## Homo sapiens PAOX (Peroxisomal N(1)-acetyl-spermine/spermidine oxidase) [Q6QHF9]

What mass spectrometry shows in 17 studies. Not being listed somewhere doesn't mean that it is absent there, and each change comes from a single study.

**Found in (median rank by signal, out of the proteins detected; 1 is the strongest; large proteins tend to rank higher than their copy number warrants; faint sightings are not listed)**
blastocyst [no. 910 of 5800 (1 study)]
2-cell embryo [no. 1400 of 6100 (1 study)]
germinal vesicle oocytes [no. 1600 of 6000 (1 study)]
sperm [no. 2500 of 5000 (3 studies, 1400 to 2700)]
mammary xenograft tumor (Homo sapiens with Mus musculus) [no. 5200 of 8100 (1 study)]
iPSC-derived macrophages [no. 6300 of 9100 (1 study)]
Merkel cell carcinoma xenograft tumor (Homo sapiens with Mus musculus) [no. 7000 of 11000 (1 study)]

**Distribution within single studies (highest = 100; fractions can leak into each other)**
HCC1419 cells 100, MDA-MB-157 cells 86, HCC38 cells 85, T47D cells 74, down to BT-20 cells 31
Kasumi-10 cells 100, MHH-CALL-3 cells 90, KOPN-8 cells 77, 380 cells 60, down to MOLT-4 cells 10

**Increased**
replicative senescent vs proliferative cells — human IMR90 lung fibroblasts — 1.6× (n=4)
day 13 of differentiation vs day 0 iPSCs — human Ff-I01 iPSCs differentiated into hepatocyte-like cells in 2D culture — 2.1× (n=3)
day 17 of differentiation vs day 0 iPSCs — human Ff-I01 iPSCs differentiated into hepatocyte-like cells in 2D culture — 10× (n=2)
day 21 of differentiation vs day 0 iPSCs — human Ff-I01 iPSCs differentiated into hepatocyte-like cells in 2D culture — 7× (n=3)
apical-out suspension culture vs Matrigel culture, both in differentiation medium for 6 days — human jejunal enteroids derived from adult stem cells — quantified only in Apical-out enteroids (n=4)
compound T (48 h) vs DMSO — human LNCaP cells — 1.5× (n=3)
differentiation for 10 days vs undifferentiated, wild type — human SH-SY5Y neuroblastoma cells — 1.8× (n=3)

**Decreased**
day 14 of neuronal differentiation vs undifferentiated iPSCs — human KOLF2.1J iPSCs differentiated into neurons in culture — 1.8× (n=5)
day 28 of neuronal differentiation vs undifferentiated iPSCs — human KOLF2.1J iPSCs differentiated into neurons in culture — 1.8× (n=5)
erdafitinib-resistant vs parental — human JMSU1 bladder cancer cells — 1.5× (n=3)

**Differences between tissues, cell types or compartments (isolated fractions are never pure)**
nucleus vs cytosol, resting cells — Homo sapiens CD4+ T cells — 4.2× lower (n=3)